== RIPOR3, RIPOR family member 3, Homo sapiens ==

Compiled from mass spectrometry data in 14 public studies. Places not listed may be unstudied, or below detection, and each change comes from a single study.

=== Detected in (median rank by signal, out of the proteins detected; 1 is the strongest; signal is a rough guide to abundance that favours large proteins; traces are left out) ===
• blood platelets — rank 1000 of 3700 (2 studies, 870 to 1200)
• platelets — rank 1300 of 3500 (4 studies, 890 to 1500)
• peripheral blood mononuclear cells — rank 3700 of 6500 (2 studies, 3200 to 4200)
• colorectal tumor — rank 7000 of 10000 (1 study)

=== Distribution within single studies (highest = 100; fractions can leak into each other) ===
• HCC1419 cells 100, T47D cells 36, CAL-51 cells 32, HCC38 cells 26, down to MDA-MB-157 cells 19

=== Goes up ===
• FACS-sorted erythroid cells from in vitro differentiation of human CD34+ hematopoietic stem and progenitor cells; late basophilic stage vs proerythroblast/early basophilic stage: 1.5-fold (n=4)
• H9 human embryonic stem cells differentiating into induced neurons by NGN2 induction; day 6 vs day 0 of neuronal differentiation: 1.3-fold (n=2)
• H9 human embryonic stem cells differentiating into induced neurons by NGN2 induction; day 8 vs day 0 of neuronal differentiation: 2.6-fold (n=2)
• H9 human embryonic stem cells differentiating into induced neurons by NGN2 induction; day 10 vs day 0 of neuronal differentiation: 4.7-fold (n=2)
• H9 human embryonic stem cells differentiating into induced neurons by NGN2 induction; day 12 vs day 0 of neuronal differentiation: 6.5-fold (n=2)
• human PANC-1 pancreatic cancer cells; RMC-7977 (24 h) vs DMSO: 2-fold (n=3)
• human PANC-1 pancreatic cancer cells; RMC-7977 (168 h) vs DMSO: 4.8-fold (n=3)

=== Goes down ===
• human NCI-H1944 lung adenocarcinoma cells; IFN-γ (48 h) vs no IFN-γ, both with negative control siRNA: 2.2-fold (n=3)

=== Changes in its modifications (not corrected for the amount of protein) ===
• S24 phosphorylation (Q96MK2): washed blood platelets from healthy adult volunteers; CRP-XL (10 µg/ml, 5 min) vs resting: 2.6-fold higher (n=5)
• S340 phosphorylation (Q96MK2): washed blood platelets from healthy adult volunteers; CRP-XL (10 µg/ml, 5 min) vs resting: 2.6-fold higher (n=5)
• S384 phosphorylation (Q96MK2): washed blood platelets from healthy adult volunteers; CRP-XL (10 µg/ml, 5 min) vs resting: 1.4-fold higher (n=5)
• T832 phosphorylation (Q96MK2): washed blood platelets from healthy adult volunteers; CRP-XL (10 µg/ml, 5 min) vs resting: 7.9-fold lower (n=5)
• Y539 phosphotyrosine (Q96MK2): washed blood platelets from healthy adult volunteers; CRP-XL (10 µg/ml, 5 min) vs resting: 1.4-fold lower (n=5)